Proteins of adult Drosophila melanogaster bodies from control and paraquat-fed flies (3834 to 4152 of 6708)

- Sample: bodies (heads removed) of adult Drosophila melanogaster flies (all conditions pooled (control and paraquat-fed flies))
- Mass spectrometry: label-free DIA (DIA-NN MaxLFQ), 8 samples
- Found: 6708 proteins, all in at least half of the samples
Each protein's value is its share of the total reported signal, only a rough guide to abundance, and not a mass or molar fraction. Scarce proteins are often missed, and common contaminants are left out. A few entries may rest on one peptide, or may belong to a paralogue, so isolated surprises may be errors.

gene	protein_name	share (ppm)
Dmel\CG3071	U3 small nucleolar RNA-associated protein 15 homolog	15
Mst84B	Male-specific transcript 84B, isoform B	15
Fntb	Protein farnesyltransferase subunit beta	14
PhLP3	Phosducin-like protein 3	14
Dhx15	ATP-dependent RNA helicase DHX15 homolog	14
WASp	RE12101p	14
Prestin	FI18412p1	14
mats	MOB kinase activator-like 1	14
Polr2K	DNA-directed RNA polymerases I, II, and III subunit RPABC4	14
Pkn	Serine/threonine-protein kinase N	14
Dmel\CG2100	GM13341p	14
RabGGTb	Geranylgeranyl transferase type-2 subunit beta	14
alpha-Man-Ia	Mannosyl-oligosaccharide alpha-1,2-mannosidase IA	14
Mhcl	Myosin heavy chain-like, isoform B	14
Sdc	Syndecan	14
Dsp1	High mobility group protein DSP1	14
teq	Tequila, isoform G	14
Vps36	Vacuolar protein-sorting-associated protein 36	14
CG17401	Uncharacterized protein, isoform A	14
Dmel\CG7900	Amidase domain-containing protein	14
Sec8	Exocyst complex component 4	14
ssp5	GH27720p	14
Mco1	FI03373p	14
CG5981	ZZ-type domain-containing protein	14
Ntan1	N-terminal amidohydrolase 1, isoform C	14
Ube4B	Ubiquitin conjugation factor E4 B	14
Ube4A	Ubiquitin conjugation factor E4 A	14
Elp3	Elongator complex protein 3	14
MFS17	Major facilitator superfamily transporter 17, isoform F	14
Cerk	Ceramide kinase, isoform A	14
Dmel\CG12581	FI19613p1	14
Arfrp1	ADP-ribosylation factor related protein 1	14
Cyp4ac2	Probable cytochrome P450 4ac2	14
Targ1	ADP-ribose glycohydrolase OARD1	14
bs26g12.y1	SVWC domain-containing protein	14
Spag1	Spag1 axonemal dynein assembly factor	14
cm	Carmine, isoform A	14
Dmel\CG15539	Procollagen-proline 4-dioxygenase	14
Dmel\CG34115	GEO11031p1	14
Dmel\CG15625	AT09986p	14
Dmel\CG34228	HDC05827	14
nompA	No mechanoreceptor potential A, isoform A	14
Dmel\CG7737	Uncharacterized protein, isoform B	14
IntS10	Integrator complex subunit 10	14
velo	LD13895p	14
PIG-F	Phosphatidylinositol glycan anchor biosynthesis class F	14
Tao	Serine/threonine-protein kinase Tao	14
RanBPM	Ran-binding proteins 9/10 homolog	14
Dmel\CG34140	tRNA pseudouridine synthase	14
Adck5	AarF domain containing kinase 5, isoform A	14
Trpml	SD02261p	14
BcDNA:RE70748	Uncharacterized protein	14
Polr1C	DNA-directed RNA polymerases I and III subunit RPAC1	14
Invadolysin	Leishmanolysin-like peptidase	14
Dmel\CG17032	RE41485p	14
CG7194	Cyclic GMP-AMP synthase-like protein	14
Gmppa	Mannose-1-phosphate guanylyltransferase regulatory subunit alpha	14
Khk	RE49431p	14
Dmel\CG15908	Synaptic plasticity regulator PANTS	14
GstD10	Glutathione S transferase D10, isoform A	14
Bx42	Puff-specific protein Bx42	14
Dmel\CG12123	GH02722p	14
Nup54	Probable nucleoporin Nup54	14
Bap55	Brahma associated protein 55kD	14
Clbn	Ribosome quality control complex subunit NEMF homolog	14
Ugt301D1	UDP-glucuronosyltransferase	14
Gnpat	Dihydroxyacetone phosphate acyltransferase, isoform C	14
SF1	Branchpoint-bridging protein	14
CG34242-RA	IP16893p	14
ChAT	Choline O-acetyltransferase	14
Dmel\CG10413	Solute carrier family 12 member 9	14
Dmel\CG6293	LD30822p	14
Wdr62	WD repeat domain 62, isoform G	14
Dmel\CG8840	IP07372p	14
CG4346	Phosphatidylcholine 2-acylhydrolase	14
eIF4H2	Eukaryotic translation initiation factor 4H2, isoform A	14
Ate1	Arginyl-tRNA--protein transferase 1	14
CAH13	Carbonic anhydrase 13	14
Dhc62B	Dynein heavy chain at 62B	14
Dmel\CG4593	Coiled-coil domain-containing protein 25	14
Nepl13	Neprilysin-like 13	14
Mmp1	Matrix metalloproteinase 1, isoform C	14
Unr	RNA-binding protein Unr	14
Dmel\CG10589	GH01788p	14
arg	Arginase	14
Moca-cyp	Moca-cyp, isoform A	14
BcDNA.LD23634	BcDNA.LD23634	14
62D9.a	GH16463p	14
Dmel\CG14282	IP09474p	14
betaggt-I	Geranylgeranyl transferase type I subunit beta	14
CG33295	FI01864p	14
mtm	Phosphatidylinositol-3,5-bisphosphate 3-phosphatase	14
BomBc2	Bomanin bicipital 2, isoform A	14
Grx1t	Glutaredoxin 1, testis-specific	14
Dmel\CG1890	Tubulin-specific chaperone A	14
anon-21Cb	IP13529p	14
Tbc1d22	LD44506p	14
betaGlu	Beta-glucuronidase	14
cue	Protein cueball	14
PIG-G	GPI ethanolamine phosphate transferase 2	14
Ptp99A	Tyrosine-protein phosphatase 99A	14
Dmel\CG15111	2-arachidonoylglycerol hydrolase ABHD12	14
Svil	Supervillin, isoform AE	14
GIIIspla2	Phosphatidylcholine 2-acylhydrolase	14
chk	Chaski, isoform A	14
Dmel\CG5913	Protein FAM98B	14
imd	Protein immune deficiency	14
Ca-alpha1D	Voltage-dependent calcium channel type D subunit alpha-1	14
Agpat2	1-acyl-sn-glycerol-3-phosphate acyltransferase	14
fs(1)h	Homeotic protein female sterile	14
EG:34F3.5	EG:34F3.5 protein	14
Dmel\CG3860	Oxysterol-binding protein	14
Dmel\CG18449	GEO12122p1	14
Mdr50	ABC-type xenobiotic transporter	14
ctrip	E3 ubiquitin-protein ligase TRIP12	14
Adgf-D	Adenosine deaminase	14
Jasper	JIL-1 anchoring and stabilizing protein, isoform A	14
Dmel\CG15152	GEO12076p1	14
Obp19d	General odorant-binding protein 19d	14
CG7083	PHAF1 protein CG7083	14
Slbp	Histone RNA hairpin-binding protein	14
Dmel\CG33635	Vesicle transport protein	14
Gbp3	GEO08278p1	14
l(3)neo7	U6 snRNA-associated Sm-like protein LSm8	14
Cpr57A	Cuticular protein 57A, isoform A	14
brn	Beta-1,3-galactosyltransferase brn	14
GstZ1	Probable maleylacetoacetate isomerase 1	14
DS05899.7	Uncharacterized protein, isoform B	14
gammaSnap2	Gamma-soluble NSF attachment protein	14
TBCC	Tubulin-folding cofactor C	14
Tpc1	Mitochondrial thiamine pyrophosphate carrier	14
Nup58	Nuclear pore complex protein Nup58	14
l(2)41Ab	Lethal (2) 41Ab, isoform A	14
mon2	Protein MON2 homolog	14
Dmel\CG9173	Uncharacterized protein	14
Acbp3	Acyl-CoA binding protein 3, isoform A	14
Cyp4e1	Probable cytochrome P450 4e1	14
Tap42	LD07294p	14
Tsp42El	Tetraspanin	14
Dmel\CG7806	LD42916p	14
Cpr92A	Cuticular protein 92A	14
Dmel\CG3862	RCC1-like domain-containing protein	14
nero	Deoxyhypusine hydroxylase	14
Mybbp1A	Myb-binding protein 1A	14
Dmel\CG15116	Glutathione peroxidase	14
Crtp	Caldesmon-related protein	13
PP2C	GM14138p	13
Non1	Nucleolar GTP-binding protein 1	13
mRpL4	Large ribosomal subunit protein uL4m	13
Ltn1	E3 ubiquitin-protein ligase listerin	13
SLC5A11	GH19970p	13
or	Adaptor protein complex AP-3 small chain sigma3	13
LP06294.5prime	LP17136p	13
Bet1	Blocked early in transport 1, isoform A	13
St1	GH11818p	13
slmb	Supernumerary limbs, isoform B	13
Dmel\CG4021	KH domain-containing protein	13
ClC-b	Chloride channel protein	13
Amun	Amun, isoform A	13
Q9VXA9	RE04047p	13
Trc8	Protein TRC8 homolog	13
IleRS-m	Isoleucyl-tRNA synthetase	13
Dmel\CG13124	LP20791p	13
Dmel\CG2070	NADP-retinol dehydrogenase	13
Pcif1	FI17508p1	13
msps	Protein mini spindles	13
MBD-R2	Protein MBD-R2	13
Zip48C	CG13189 protein	13
mri	AT10158p	13
CG7741	CWF19-like protein 1 homolog	13
cg15011	LD05244p	13
Dmel\CG13442	FI20425p1	13
Hsc20	Heat shock protein cognate 20	13
CG9865(uORF1)	GH02741p1	13
Dmel\CG14752	MIP13653p	13
CG32920	RE23139p1	13
stmA	Protein EFR3 homolog cmp44E	13
Patr-1	Protein associated with topo II related-1, isoform A	13
sn	Protein singed	13
CG18675	Cilia- and flagella-associated protein 298	13
Alsin2	Putative RNA-binding protein Alsin2	13
NKCC	GH09711p	13
Bet5	Trafficking protein particle complex subunit	13
Dmel\CG4270	AT04879p	13
Cpr50Cb	Cuticular protein 50Cb	13
Dmel\CG3436	U5 small nuclear ribonucleoprotein 40 kDa protein	13
Iris	GH26159p	13
PpV	Serine/threonine-protein phosphatase 6 catalytic subunit	13
csul	Protein arginine N-methyltransferase 5	13
Tcs3	Probable tRNA N6-adenosine threonylcarbamoyltransferase	13
Dmc1	Uncharacterized protein, isoform A	13
HisT	Choline/ethanolamine transporter FLVCR1	13
Dmel\CG4271	Peptidase S1 domain-containing protein	13
PGAP1	GPI inositol-deacylase	13
Dmel\CG9684	Veneno	13
Nup62	Nuclear pore glycoprotein p62	13
didum	Dilute class unconventional myosin, isoform C	13
Dmel\CG10333	RNA helicase	13
Dmel\CG10300	CRAL-TRIO domain-containing protein	13
mRpL53	Mitochondrial ribosomal protein L53	13
pelo	Protein pelota	13
Mtmr6	Phosphatidylinositol-3-phosphate phosphatase	13
Dmel\CG5267	TIL domain-containing protein	13
hyd	E3 ubiquitin-protein ligase hyd	13
CG32921-ORFB	Uncharacterized protein, isoform E	13
pea	ATP-dependent RNA helicase DHX8	13
anon-WO0140519.208	LD45181p	13
BcDNA:GH07466	Uncharacterized protein, isoform D	13
CG4646	UPF0587 protein CG4646	13
Dmel\CG9205	LD10220p	13
BP1011	Seminal fluid protein	13
Ctr1A	Copper transporter	13
Rme-8	Receptor mediated endocytosis 8, isoform A	13
mnd	LD25378p	13
eIF3f2	Eukaryotic translation initiation factor 3 subunit F-2	13
cg17026	Inositol-1-monophosphatase	13
Syx18	Syntaxin-18	13
Dmel\CG4988	Aldose 1-epimerase	13
ric8a	Chaperone Ric-8	13
Bmcp	Mitochondrial uncoupling protein Bmcp	13
NELF-B	Negative elongation factor B	13
Pp4-19C	Serine/threonine-protein phosphatase 4 catalytic subunit	13
Upf1	Regulator of nonsense transcripts 1 homolog	13
RPA2	CG9273 protein	13
Alg7	GlcNAc-1-P transferase	13
Irk1	Inwardly rectifying potassium channel 1, isoform F	13
IPIP	Inositol phosphatase interacting protein, isoform A	13
Pih1D1	PIH1 domain containing 1, isoform D	13
SD09067p	DUF2428 domain-containing protein	13
nAChRbeta3	Nicotinic acetylcholine receptor beta 3 (Dbeta3) subunit	13
anon-WO0118547.80	FI21342p1	13
sbr	Nuclear RNA export factor 1	13
TfIIB	Transcription initiation factor IIB	13
Taf3	TBP-associated factor 3	13
nsr	Novel spermatogenesis regulator, isoform A	13
Spef1b	GH24859p	13
Ask1	Apoptotic signal-regulating kinase 1, isoform C	13
SLIRP2	GEO11133p1	13
Dmel\CG8578	LD07988p	13
Rbp6	RNA-binding protein Musashi homolog Rbp6	13
Dmel\CG8372	LP11186p	13
Spn47C	GH18514p	13
Dmel\CG15497	Juvenile hormone binding protein 16	13
Dmel\CG2794	PfkB domain-containing protein	13
snRNP-U1-70K	U1 small nuclear ribonucleoprotein 70 kDa	13
Irc	GH11385p	13
PDCD-5	GEO07442p1	13
CG5902	Uncharacterized protein CG5902	13
Hf	GH03980p	13
LSm3	U6 snRNA-associated Sm-like protein LSm3	13
rho-7	Presenilins-associated rhomboid-like protein, mitochondrial	13
Drsl4	Dro4 protein	13
Dmel\CG12024	GH08896p	13
mask	Ankyrin repeat and KH domain-containing protein mask	13
sdt	Stardust, isoform G	13
CG7701	Uncharacterized protein, isoform C	13
CstF50	Cleavage stimulation factor 50 kDa subunit	13
Alg12	Dol-P-Man:Man(7)GlcNAc(2)-PP-Dol alpha-1,6-mannosyltransferase	13
ebi	F-box-like/WD repeat-containing protein ebi	13
Dmel\CG13623	Iron-sulfur cluster assembly 2 homolog, mitochondrial	13
DEF8	Differentially expressed in FDCP 8 homolog	13
Dmel\CG15445	LD38858p	13
Kaz	E3 ubiquitin-protein transferase MAEA	13
Fpgs2	AT16211p	13
Vps28	Vacuolar protein sorting-associated protein 28 homolog	13
Dmel\CG11600	Lipase	13
GstE5	Glutathione S transferase E5	12
Dmel\CG7453	Uncharacterized protein	12
Dcr-1	Endoribonuclease Dcr-1	12
Art3	Arginine methyltransferase 3, isoform A	12
fdl	Probable beta-hexosaminidase fdl	12
CG11583	Ribosome biogenesis protein BRX1 homolog	12
igl	Igloo, isoform A	12
cg6961	LD35981p	12
l(2)k01209	Uridine kinase	12
sit	Elongation of very long chain fatty acids protein	12
Dmel\CG6231	FI18650p1	12
Dmel\CG2121	Uncharacterized protein, isoform B	12
sif	Protein still life, isoform SIF type 1	12
Ctr1B	Copper transporter	12
Dmel\CG5762	GH07296p	12
VGAT	Vesicular GABA transporter	12
Rbp4	RNA-binding protein 4	12
Aatf	Protein Aatf	12
Dmel\CG8630	RE43130p	12
CG3558	FHIP family protein CG3558	12
CG8303	Putative fatty acyl-CoA reductase CG8303	12
Dmel\CG14196	IP13170p	12
Mst27D	IP12509p	12
Mlc-c	Myosin-2 essential light chain	12
Tcs4	Probable tRNA N6-adenosine threonylcarbamoyltransferase, mitochondrial	12
Lerp	Lysosomal enzyme receptor protein, isoform E	12
Dmel\CG31268	Uncharacterized protein, isoform A	12
CG2337	SCP domain-containing protein	12
dnd	ADP-ribosylation factor-like protein 3	12
Twdlbeta	Tweedlebeta	12
pins	LD33695p	12
FucT6	Alpha-(1,6)-fucosyltransferase	12
numb	Protein numb	12
Dmel\CG18542	LD18367p	12
dco	Discs overgrown protein kinase	12
RhoGAP92B	Rho GTPase-activating protein 92B	12
Vmat	GH10249p	12
Tdc1	FI02861p	12
Klp31E	Kinesin-like protein at 31E, isoform A	12
Dmel\CG34299	Uncharacterized protein, isoform A	12
anon-AE003828.1	5-hydroxyisourate hydrolase	12
Vrp1	Verprolin 1, isoform G	12
Minos1c	MICOS complex subunit MIC10	12
GCC185	FI04457p	12
Dmel\CG12608	LD30439p	12
Pkcdelta	Putative protein kinase C delta type homolog	12
Dmel\CG4338	18S rRNA aminocarboxypropyltransferase	12
ntc	Protein nutcracker	12
vers	LD20590p	12
Dic3	Dicarboxylate carrier 3, isoform A	12
Dmel\CG12121	RE59932p	12
CG6183	GH09427p	12
GCC88	GRIP and coiled-coil domain containing 88 kDa	12